Title: Proteins secreted by human pancreatic ductal adenocarcinoma primary cell cultures (rows 1–280 of 3089)

Conditioned medium was collected from primary cell cultures established from human pancreatic ductal adenocarcinoma (PDAC), and the proteins it contained were identified by label-free mass spectrometry. Secreted proteins shape the tumour microenvironment through cell-to-cell signalling and remodelling of the extracellular matrix. This list pools the secretomes of many different primary PDAC cultures.

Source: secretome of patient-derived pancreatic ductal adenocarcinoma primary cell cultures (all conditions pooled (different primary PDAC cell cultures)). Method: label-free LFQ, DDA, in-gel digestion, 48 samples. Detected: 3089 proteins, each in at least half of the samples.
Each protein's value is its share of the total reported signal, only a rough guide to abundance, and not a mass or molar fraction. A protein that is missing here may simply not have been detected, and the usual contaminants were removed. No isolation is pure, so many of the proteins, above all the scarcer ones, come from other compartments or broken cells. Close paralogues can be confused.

  ENO1 (Alpha-enolase); 3.7%, known location: cytoplasm and cell membrane
  ACTG1 (Actin, cytoplasmic 2); 2.8%, known location: cytoplasm and cytoskeleton
  PGK1 (Phosphoglycerate kinase 1); 2.5%, known location: cytoplasm and cytosol
  TPI1 (Triosephosphate isomerase); 2.3%, known location: cytoplasm
  PPIA (Peptidyl-prolyl cis-trans isomerase A); 2.1%, known location: cytoplasm and secreted
  TKT (Transketolase); 1.7%
  GAPDH (Glyceraldehyde-3-phosphate dehydrogenase); 1.6%, known location: cytoplasm and cytosol
  ACTN4 (Alpha-actinin-4); 1.6%, known location: nucleus and cytoplasm
  ALDOA (Fructose-bisphosphate aldolase A); 1.5%, known location: cytoplasm and myofibril
  HSPA8 (Heat shock cognate 71 kDa protein); 1.4%, known location: cytoplasm and melanosome
  YWHAZ (14-3-3 protein zeta/delta); 1.3%, known location: cytoplasm and melanosome
  PKM (Pyruvate kinase PKM); 1.3%, known location: cytoplasm and nucleus
  HSP90AA1 (Heat shock protein HSP 90-alpha); 1.3%, known location: nucleus and cytoplasm
  CFL1 (Cofilin-1); 1.2%, known location: nucleus and cytoplasm
  GSTP1 (Glutathione S-transferase P); 1%, known location: cytoplasm and mitochondrion
  LGALS3BP (Galectin-3-binding protein); 0.97%, known location: secreted and extracellular space
  HSPA5 (Endoplasmic reticulum chaperone BiP); 0.97%, known location: endoplasmic reticulum and melanosome
  B2M (Beta-2-microglobulin); 0.96%, known location: secreted and cell surface
  LDHA (L-lactate dehydrogenase A chain); 0.87%, known location: cytoplasm
  PDIA3 (Protein disulfide-isomerase A3); 0.86%, known location: endoplasmic reticulum and melanosome
  TIMP1 (Metalloproteinase inhibitor 1); 0.85%, known location: secreted
  GPI (Glucose-6-phosphate isomerase); 0.85%, known location: cytoplasm and secreted
  C3 (Complement C3); 0.83%, known location: secreted and cell surface
  FLNB (Filamin-B); 0.76%, known location: cytoplasm and cell cortex
  HSP90AB1 (Heat shock protein HSP 90-beta); 0.75%, known location: cytoplasm and melanosome
  NPM1 (Nucleophosmin); 0.65%, known location: nucleus and nucleolus
  PRDX1 (Peroxiredoxin-1); 0.64%, known location: cytoplasm and melanosome
  NME2/NME2P1 (Nucleoside diphosphate kinase B); 0.64%, known location: cytoplasm and cell projection
  P4HB (Protein disulfide-isomerase); 0.63%, known location: endoplasmic reticulum and melanosome
  CALM3/CALM2/CALM1 (Calmodulin-3); 0.63%, known location: cytoplasm and cytoskeleton
  YWHAE (14-3-3 protein epsilon); 0.61%, known location: nucleus and cytoplasm
  NCL (Nucleolin); 0.6%, known location: nucleus and nucleolus
  CTSD (Cathepsin D); 0.57%, known location: lysosome and melanosome
  TMSB4X (Thymosin beta-4); 0.56%, known location: cytoplasm and cytoskeleton
  HNRNPA2B1 (Heterogeneous nuclear ribonucleoproteins A2/B1); 0.56%, known location: nucleus and nucleoplasm
  EZR (Ezrin); 0.55%, known location: apical cell membrane and cell projection
  HSPA1B/HSPA1A (Heat shock 70 kDa protein 1B); 0.55%, known location: cytoplasm and cytoskeleton
  EEF2 (Elongation factor 2); 0.52%, known location: cytoplasm and nucleus
  MDH2 (Malate dehydrogenase, mitochondrial); 0.51%, known location: mitochondrion
  VCP (Transitional endoplasmic reticulum ATPase); 0.5%, known location: cytoplasm and cytosol
  FLNA (Filamin-A); 0.48%, known location: cytoplasm and cell cortex
  TUBB4B (Tubulin beta-4B chain); 0.48%, known location: cytoplasm and cytoskeleton
  TIMP2 (Metalloproteinase inhibitor 2); 0.47%, known location: secreted
  CALR (Calreticulin); 0.46%, known location: endoplasmic reticulum and cytoplasm
  PGAM1 (Phosphoglycerate mutase 1); 0.45%
  VIM (Vimentin); 0.45%, known location: cytoplasm and cytoskeleton
  PSAP (Prosaposin); 0.45%, known location: lysosome and secreted
  PFN1 (Profilin-1); 0.44%, known location: cytoplasm and cytoskeleton
  HMGB1 (High mobility group protein B1); 0.44%, known location: nucleus and chromosome
  YWHAG (14-3-3 protein gamma); 0.43%, known location: cytoplasm and cytosol
  TUBA1B (Tubulin alpha-1B chain); 0.43%, known location: cytoplasm and cytoskeleton
  MSN (Moesin); 0.42%, known location: cell membrane and cytoplasm
  EEF1A1/EEF1A1P5 (Elongation factor 1-alpha 1); 0.41%, known location: cytoplasm and nucleus
  DNM1L (Dynamin-1-like protein); 0.41%, known location: cytoplasm and cytosol
  HNRNPA1/HNRNPA1L2 (Heterogeneous nuclear ribonucleoprotein A1); 0.4%, known location: nucleus and cytoplasm
  PEBP1 (Phosphatidylethanolamine-binding protein 1); 0.4%, known location: cytoplasm
  LDHB (L-lactate dehydrogenase B chain); 0.37%, known location: cytoplasm and mitochondrion
  PLEC (Plectin); 0.37%, known location: cytoplasm and cytoskeleton
  SOD1 (Superoxide dismutase [Cu-Zn]); 0.37%, known location: cytoplasm and nucleus
  HSP90B1 (Endoplasmin); 0.37%, known location: endoplasmic reticulum and sarcoplasmic reticulum lumen
  PDIA4 (Protein disulfide-isomerase A4); 0.36%, known location: endoplasmic reticulum and melanosome
  MIF (Macrophage migration inhibitory factor); 0.35%, known location: secreted and cytoplasm
  AKR1B1 (Aldo-keto reductase family 1 member B1); 0.35%, known location: cytoplasm
  TAGLN2 (Transgelin-2); 0.35%
  HSPE1 (10 kDa heat shock protein, mitochondrial); 0.33%, known location: mitochondrion
  CALU (Calumenin); 0.33%, known location: endoplasmic reticulum and Golgi
  NAMPT (Nicotinamide phosphoribosyltransferase); 0.33%, known location: nucleus and cytoplasm
  LMNA (Prelamin-A/C); 0.32%, known location: nucleus and nucleoplasm
  CST3 (Cystatin-C); 0.31%, known location: secreted
  TXN (Thioredoxin); 0.31%, known location: nucleus and cytoplasm
  PRDX6 (Peroxiredoxin-6); 0.31%, known location: cytoplasm and lysosome
  YWHAB (14-3-3 protein beta/alpha); 0.3%, known location: cytoplasm and melanosome
  AHNAK (Neuroblast differentiation-associated protein AHNAK); 0.3%, known location: nucleus
  PPIB (Peptidyl-prolyl cis-trans isomerase B); 0.28%, known location: virion and endoplasmic reticulum
  TXNRD1 (Thioredoxin reductase 1, cytoplasmic); 0.28%, known location: cytoplasm and nucleus
  MDH1 (Malate dehydrogenase, cytoplasmic); 0.27%, known location: cytoplasm and cytosol
  GDI2 (Rab GDP dissociation inhibitor beta); 0.27%, known location: cytoplasm and membrane
  HSPA4 (Heat shock 70 kDa protein 4); 0.27%, known location: cytoplasm
  EIF5A/EIF5AL1 (Eukaryotic translation initiation factor 5A-1); 0.27%, known location: cytoplasm and nucleus
  CLSTN1 (Calsyntenin-1); 0.26%, known location: postsynaptic cell membrane and endoplasmic reticulum
  LGALS1 (Galectin-1); 0.26%, known location: secreted and extracellular space
  PARK7 (Parkinson disease protein 7); 0.26%, known location: cell membrane and cytoplasm
  S100A11 (Protein S100-A11); 0.25%, known location: cytoplasm and nucleus
  TMSB10 (Thymosin beta-10); 0.24%, known location: cytoplasm and cytoskeleton
  YWHAQ (14-3-3 protein theta); 0.24%, known location: cytoplasm
  ACTN1 (Alpha-actinin-1); 0.23%, known location: cytoplasm and cytoskeleton
  TPT1 (Translationally-controlled tumor protein); 0.23%, known location: cytoplasm
  NUCB1 (Nucleobindin-1); 0.22%, known location: Golgi and cytoplasm
  WDR1 (WD repeat-containing protein 1); 0.22%, known location: cytoplasm and cytoskeleton
  TPM1 (Tropomyosin alpha-1 chain); 0.22%, known location: cytoplasm and cytoskeleton
  LTA4H (Leukotriene A-4 hydrolase); 0.22%, known location: cytoplasm
  ACTA1 (Actin, alpha skeletal muscle); 0.22%, known location: cytoplasm and cytoskeleton
  VCL (Vinculin); 0.21%, known location: cell membrane and cell junction
  STIP1 (Stress-induced-phosphoprotein 1); 0.21%, known location: cytoplasm and nucleus
  MYH9 (Myosin-9); 0.21%, known location: cytoplasm and cytoskeleton
  SPTAN1 (Spectrin alpha chain, non-erythrocytic 1); 0.21%, known location: cytoplasm and cytoskeleton
  SET/SETSIP (Protein SET); 0.21%, known location: cytoplasm and cytosol
  S100A6 (Protein S100-A6); 0.2%, known location: nucleus and cytoplasm
  HSPG2 (Basement membrane-specific heparan sulfate proteoglycan core protein); 0.2%, known location: secreted and extracellular space
  TALDO1 (Transaldolase); 0.2%, known location: nucleus and cytoplasm
  PSMA7 (Proteasome subunit alpha type-7); 0.2%, known location: cytoplasm and nucleus
  PSMA2 (Proteasome subunit alpha type-2); 0.19%, known location: cytoplasm and nucleus
  PRDX2 (Peroxiredoxin-2); 0.19%, known location: cytoplasm
  MT2A (Metallothionein-2); 0.19%
  GOT1 (Aspartate aminotransferase, cytoplasmic); 0.19%, known location: cytoplasm
  KNL1 (Outer kinetochore KNL1 complex subunit KNL1); 0.19%, known location: nucleus and chromosome
  PSMA1 (Proteasome subunit alpha type-1); 0.19%, known location: cytoplasm and nucleus
  PSMA5 (Proteasome subunit alpha type-5); 0.18%, known location: cytoplasm and nucleus
  FABP5 (Fatty acid-binding protein 5); 0.17%, known location: cytoplasm and nucleus
  PSMA6 (Proteasome subunit alpha type-6); 0.17%, known location: cytoplasm and nucleus
  HEXB (Beta-hexosaminidase subunit beta); 0.17%, known location: lysosome and cytoplasmic vesicle
  UBA1 (Ubiquitin-like modifier-activating enzyme 1); 0.17%, known location: cytoplasm and mitochondrion
  FSCN1 (Fascin); 0.17%, known location: cytoplasm and cytosol
  ANXA2/ANXA2P2 (Annexin A2); 0.17%, known location: secreted and extracellular space
  IDH1 (Isocitrate dehydrogenase [NADP] cytoplasmic); 0.16%, known location: cytoplasm and cytosol
  GSN (Gelsolin); 0.16%, known location: cytoplasm and cytoskeleton
  PYGB (Glycogen phosphorylase, brain form); 0.16%
  AHCY (Adenosylhomocysteinase); 0.16%, known location: cytoplasm and melanosome
  PTMA (Prothymosin alpha); 0.16%, known location: nucleus
  GOT2 (Aspartate aminotransferase, mitochondrial); 0.16%, known location: mitochondrion and cell membrane
  SFN (14-3-3 protein sigma); 0.15%, known location: cytoplasm and nucleus
  KRT19 (Keratin, type I cytoskeletal 19); 0.15%
  QSOX1 (Sulfhydryl oxidase 1); 0.15%, known location: Golgi and secreted
  COPA (Coatomer subunit alpha); 0.15%, known location: cytoplasm and Golgi
  COTL1 (Coactosin-like protein); 0.15%, known location: cytoplasm and cytoskeleton
  ACO2 (Aconitate hydratase, mitochondrial); 0.15%, known location: mitochondrion
  HMGB2 (High mobility group protein B2); 0.15%, known location: nucleus and chromosome
  CLIC1 (Chloride intracellular channel protein 1); 0.15%, known location: nucleus and cytoplasm
  FTH1 (Ferritin heavy chain); 0.15%, known location: cytoplasm and lysosome
  APP (Amyloid-beta precursor protein); 0.15%, known location: cell membrane and membrane
  PSMA4 (Proteasome subunit alpha type-4); 0.15%, known location: cytoplasm and nucleus
  SPTBN1 (Spectrin beta chain, non-erythrocytic 1); 0.15%, known location: cytoplasm and cytoskeleton
  EEF1B2 (Elongation factor 1-beta); 0.14%
  CAP1 (Adenylyl cyclase-associated protein 1); 0.14%, known location: cell membrane
  SH3BGRL3 (SH3 domain-binding glutamic acid-rich-like protein 3); 0.14%, known location: cytoplasm and cytosol
  GANAB (Neutral alpha-glucosidase AB); 0.14%, known location: endoplasmic reticulum and Golgi
  NME1 (Nucleoside diphosphate kinase A); 0.14%, known location: cytoplasm and nucleus
  SLPI (Antileukoproteinase); 0.14%, known location: secreted
  COL6A1 (Collagen alpha-1(VI) chain); 0.14%, known location: secreted and extracellular space
  NPEPPS (Puromycin-sensitive aminopeptidase); 0.14%, known location: cytoplasm and cytosol
  ARHGDIA (Rho GDP-dissociation inhibitor 1); 0.14%, known location: cytoplasm
  APEX1 (DNA repair nuclease/redox regulator APEX1); 0.14%, known location: nucleus and nucleolus
  PSMB1 (Proteasome subunit beta type-1); 0.14%, known location: cytoplasm and nucleus
  SSB (Lupus La protein); 0.14%, known location: nucleus
  NPC2 (NPC intracellular cholesterol transporter 2); 0.14%, known location: secreted and endoplasmic reticulum
  HSPA6/HSPA7 (Heat shock 70 kDa protein 6); 0.13%
  DBI (Acyl-CoA-binding protein); 0.13%, known location: endoplasmic reticulum and Golgi
  PA2G4 (Proliferation-associated protein 2G4); 0.13%, known location: cytoplasm and nucleus
  RPLP2 (Large ribosomal subunit protein P2); 0.12%
  KRT8 (Keratin, type II cytoskeletal 8); 0.12%, known location: cytoplasm and nucleus
  FKBP4 (Peptidyl-prolyl cis-trans isomerase FKBP4); 0.12%, known location: cytoplasm and cytosol
  PSMA3 (Proteasome subunit alpha type-3); 0.12%, known location: cytoplasm and nucleus
  FKBP1A (Peptidyl-prolyl cis-trans isomerase FKBP1A); 0.12%, known location: cytoplasm and cytosol
  CLTC (Clathrin heavy chain 1); 0.12%, known location: cytoplasmic vesicle membrane and membrane
  RPSA (Small ribosomal subunit protein uS2); 0.12%, known location: cell membrane and cytoplasm
  CCN1 (CCN family member 1); 0.12%, known location: secreted
  HDGF (Hepatoma-derived growth factor); 0.12%, known location: nucleus and cytoplasm
  PGD (6-phosphogluconate dehydrogenase, decarboxylating); 0.12%, known location: cytoplasm
  FASN (Fatty acid synthase); 0.12%, known location: cytoplasm and melanosome
  HSPD1 (60 kDa heat shock protein, mitochondrial); 0.11%, known location: mitochondrion
  TPM3 (Tropomyosin alpha-3 chain); 0.11%, known location: cytoplasm and cytoskeleton
  GGH (Gamma-glutamyl hydrolase); 0.11%, known location: secreted and extracellular space
  LAMC1 (Laminin subunit gamma-1); 0.11%, known location: secreted and extracellular space
  MYL6 (Myosin light polypeptide 6); 0.11%
  ANP32A (Acidic leucine-rich nuclear phosphoprotein 32 family member A); 0.11%, known location: nucleus and cytoplasm
  RAN (GTP-binding nuclear protein Ran); 0.1%, known location: nucleus and cytoplasm
  AKR1C3 (Aldo-keto reductase family 1 member C3); 0.1%, known location: cytoplasm
  FAM3C (Protein FAM3C); 0.1%, known location: secreted and cytoplasmic vesicle
  PCNA (Proliferating cell nuclear antigen); 0.1%, known location: nucleus
  CTSZ (Cathepsin Z); 0.1%, known location: lysosome
  LAMB1 (Laminin subunit beta-1); 0.1%, known location: secreted and extracellular space
  PPA1 (Inorganic pyrophosphatase); 0.1%, known location: cytoplasm
  GSTO1 (Glutathione S-transferase omega-1); 0.1%, known location: cytoplasm and cytosol
  CCT3 (T-complex protein 1 subunit gamma); 0.098%, known location: cytoplasm
  SDF4 (45 kDa calcium-binding protein); 0.098%, known location: Golgi and cytoplasm
  HNRNPD (Heterogeneous nuclear ribonucleoprotein D0); 0.097%, known location: nucleus and cytoplasm
  SYNCRIP (Heterogeneous nuclear ribonucleoprotein Q); 0.095%, known location: cytoplasm and microsome
  APLP2 (Amyloid beta precursor like protein 2); 0.095%, known location: cell membrane and nucleus
  EEF1D (Elongation factor 1-delta); 0.094%, known location: nucleus
  S100A4 (Protein S100-A4); 0.092%, known location: secreted and nucleus
  CTSB (Cathepsin B); 0.092%, known location: lysosome and melanosome
  RPL5 (Large ribosomal subunit protein uL18); 0.092%, known location: cytoplasm and nucleus
  ANP32B (Acidic leucine-rich nuclear phosphoprotein 32 family member B); 0.092%, known location: nucleus and cytoplasm
  RCN1 (Reticulocalbin-1); 0.092%, known location: endoplasmic reticulum
  GLO1 (Lactoylglutathione lyase); 0.092%
  HNRNPK (Heterogeneous nuclear ribonucleoprotein K); 0.092%, known location: cytoplasm and nucleus
  DPP3 (Dipeptidyl peptidase 3); 0.091%, known location: cytoplasm and cytosol
  TUBB (Tubulin beta chain); 0.09%, known location: cytoplasm and cytoskeleton
  HSPH1 (Heat shock protein 105 kDa); 0.088%, known location: cytoplasm
  CCT8 (T-complex protein 1 subunit theta); 0.088%, known location: cytoplasm and cytoskeleton
  AK2 (Adenylate kinase 2, mitochondrial); 0.088%, known location: mitochondrion
  LGMN (Legumain); 0.087%, known location: lysosome
  TXNDC5 (Thioredoxin domain-containing protein 5); 0.086%, known location: endoplasmic reticulum
  HINT1 (Adenosine 5'-monophosphoramidase HINT1); 0.085%, known location: cytoplasm and nucleus
  HNRNPC (Heterogeneous nuclear ribonucleoproteins C1/C2); 0.085%, known location: nucleus
  PRKCSH (Glucosidase 2 subunit beta); 0.084%, known location: endoplasmic reticulum
  GSS (Glutathione synthetase); 0.084%
  ATIC (Bifunctional purine biosynthesis protein ATIC); 0.084%, known location: cytoplasm and cytosol
  ALDOC (Fructose-bisphosphate aldolase C); 0.083%
  PNP (Purine nucleoside phosphorylase); 0.083%, known location: cytoplasm
  PLOD1 (Procollagen-lysine,2-oxoglutarate 5-dioxygenase 1); 0.082%, known location: rough endoplasmic reticulum membrane
  DDB1 (DNA damage-binding protein 1); 0.082%, known location: cytoplasm and nucleus
  GNS (N-acetylglucosamine-6-sulfatase); 0.081%, known location: lysosome
  HMGA1 (High mobility group protein HMG-I/HMG-Y); 0.081%, known location: nucleus and chromosome
  FH (Fumarate hydratase, mitochondrial); 0.081%, known location: mitochondrion and cytoplasm
  MTPN (Myotrophin); 0.08%, known location: cytoplasm and nucleus
  RPL10A (Large ribosomal subunit protein uL1); 0.08%, known location: cytoplasm
  S100P (Protein S100-P); 0.079%, known location: nucleus and cytoplasm
  PGM1 (Phosphoglucomutase-1); 0.079%, known location: cytoplasm
  UGDH (UDP-glucose 6-dehydrogenase); 0.079%
  FSTL1 (Follistatin-related protein 1); 0.079%, known location: secreted
  PLS3 (Plastin-3); 0.079%, known location: cytoplasm
  AKR1A1 (Aldo-keto reductase family 1 member A1); 0.078%, known location: cytoplasm and cytosol
  RPLP1 (Large ribosomal subunit protein P1); 0.078%
  ACTR3 (Actin-related protein 3); 0.077%, known location: cytoplasm and cytoskeleton
  EIF4A1 (Eukaryotic initiation factor 4A-I); 0.077%, known location: cytoplasm and perinuclear region
  RACK1 (Small ribosomal subunit protein RACK1); 0.077%, known location: cell membrane and cytoplasm
  ALCAM (CD166 antigen); 0.076%, known location: cell membrane and cell projection
  ACLY (ATP-citrate synthase); 0.076%, known location: cytoplasm and cytosol
  CD109 (CD109 antigen); 0.075%, known location: cell membrane
  NUTF2 (Nuclear transport factor 2); 0.075%, known location: cytoplasm and cytosol
  GSR (Glutathione reductase, mitochondrial); 0.074%, known location: mitochondrion and cytoplasm
  DAG1 (Dystroglycan 1); 0.074%, known location: secreted and extracellular space
  STMN1 (Stathmin); 0.073%, known location: cytoplasm and cytoskeleton
  CAPG (Macrophage-capping protein); 0.073%, known location: nucleus and cytoplasm
  MYDGF (Myeloid-derived growth factor); 0.072%, known location: secreted and endoplasmic reticulum
  SUMO2 (Small ubiquitin-related modifier 2); 0.072%, known location: nucleus and pml body
  H2BC14/H2BC15/H2BC9/… (Histone H2B type 1-M); 0.071%, known location: nucleus and chromosome
  TPM4 (Tropomyosin alpha-4 chain); 0.071%, known location: cytoplasm and cytoskeleton
  KRT18 (Keratin, type I cytoskeletal 18); 0.07%, known location: nucleus and cytoplasm
  DDX39B (Spliceosome RNA helicase DDX39B); 0.07%, known location: nucleus and cytoplasm
  IQGAP1 (Ras GTPase-activating-like protein IQGAP1); 0.07%, known location: cell membrane and nucleus
  CCT2 (T-complex protein 1 subunit beta); 0.07%, known location: cytoplasm
  TBCA (Tubulin-specific chaperone A); 0.069%, known location: cytoplasm and cytoskeleton
  TLN1 (Talin-1); 0.069%, known location: cell projection and ruffle membrane
  THBS1 (Thrombospondin-1); 0.069%, known location: secreted and cell surface
  H4C1 (Histone H4); 0.069%, known location: nucleus and chromosome
  HNRNPA3 (Heterogeneous nuclear ribonucleoprotein A3); 0.068%, known location: nucleus
  SERPINB1 (Leukocyte elastase inhibitor); 0.068%, known location: secreted and cytoplasm
  RBBP4 (Histone-binding protein RBBP4); 0.067%, known location: nucleus and chromosome
  UBE2I (SUMO-conjugating enzyme UBC9); 0.066%, known location: nucleus and cytoplasm
  CBR1 (Carbonyl reductase [NADPH] 1); 0.066%, known location: cytoplasm
  FKBP5 (Peptidyl-prolyl cis-trans isomerase FKBP5); 0.066%, known location: cytoplasm and nucleus
  FN1 (Fibronectin); 0.066%, known location: secreted and extracellular space
  KRT7 (Keratin, type II cytoskeletal 7); 0.066%, known location: cytoplasm
  SERPINA3 (Alpha-1-antichymotrypsin); 0.065%, known location: secreted
  RNASET2 (Ribonuclease T2); 0.065%, known location: secreted and lysosome
  CBX3 (Chromobox protein homolog 3); 0.065%, known location: nucleus
  CD44 (CD44 antigen); 0.065%, known location: cell membrane and cell projection
  ILF3 (Interleukin enhancer-binding factor 3); 0.065%, known location: nucleus and nucleolus
  DSG2 (Desmoglein-2); 0.065%, known location: cell membrane and cell junction
  HEXA (Beta-hexosaminidase subunit alpha); 0.065%, known location: lysosome
  RNPEP (Aminopeptidase B); 0.064%, known location: secreted
  EEF1G (Elongation factor 1-gamma); 0.064%
  PABPC1 (Polyadenylate-binding protein 1); 0.063%, known location: cytoplasm and stress granule
  H2AC6 (Histone H2A type 1-C); 0.063%, known location: nucleus and chromosome
  RPS28 (Small ribosomal subunit protein eS28); 0.063%, known location: cytoplasm and cytosol
  HYOU1 (Hypoxia up-regulated protein 1); 0.063%, known location: endoplasmic reticulum
  CDH1 (Cadherin-1); 0.063%, known location: cell junction and adherens junction
  CCT5 (T-complex protein 1 subunit epsilon); 0.063%, known location: cytoplasm and cytoskeleton
  IGFBP7 (Insulin-like growth factor-binding protein 7); 0.063%, known location: secreted
  RDX (Radixin); 0.062%, known location: cell membrane and cytoplasm
  PDIA6 (Protein disulfide-isomerase A6); 0.062%, known location: endoplasmic reticulum and cell membrane
  CNDP2 (Cytosolic non-specific dipeptidase); 0.062%, known location: cytoplasm
  LAMC2 (Laminin subunit gamma-2); 0.062%, known location: secreted and extracellular space
  AGRN (Agrin); 0.061%, known location: secreted and extracellular space
  SERBP1 (SERPINE1 mRNA-binding protein 1); 0.061%, known location: cytoplasm and nucleus
  LAP3 (Cytosol aminopeptidase); 0.061%, known location: cytoplasm
  PSMB6 (Proteasome subunit beta type-6); 0.061%, known location: cytoplasm and nucleus
  TCP1 (T-complex protein 1 subunit alpha); 0.06%, known location: cytoplasm and cytosol
  HNRNPAB (Heterogeneous nuclear ribonucleoprotein A/B); 0.06%, known location: nucleus and cytoplasm
  KPNB1 (Importin subunit beta-1); 0.06%, known location: cytoplasm and nucleus
  TXNDC17 (Thioredoxin domain-containing protein 17); 0.059%, known location: cytoplasm
  TARS1 (Threonine--tRNA ligase 1, cytoplasmic); 0.059%, known location: cytoplasm
  UBE2L3 (Ubiquitin-conjugating enzyme E2 L3); 0.058%, known location: nucleus and cytoplasm
  DSTN (Destrin); 0.057%
  GPC1 (Glypican-1); 0.057%, known location: cell membrane and endosome
  CAND1 (Cullin-associated NEDD8-dissociated protein 1); 0.057%, known location: cytoplasm and nucleus
  TGM2 (Protein-glutamine gamma-glutamyltransferase 2); 0.056%, known location: cytoplasm and cytosol
  GDI1 (Rab GDP dissociation inhibitor alpha); 0.056%, known location: cytoplasm and Golgi

The most abundant proteins are cytoplasmic, led by glycolytic enzymes (enolase, phosphoglycerate kinase, triosephosphate isomerase, GAPDH, aldolase, pyruvate kinase), together with actin, chaperones and 14-3-3 proteins. Such proteins usually reach culture medium through cell death, lysis or vesicle release, not through classical secretion, so high rank here does not mean a protein is actively secreted. Classically secreted proteins are also prominent, including galectin-3-binding protein, beta-2-microglobulin, the metalloproteinase inhibitors TIMP1 and TIMP2, complement C3, cathepsin D and prosaposin. Values are each protein's share of the total measured intensity, not absolute amounts.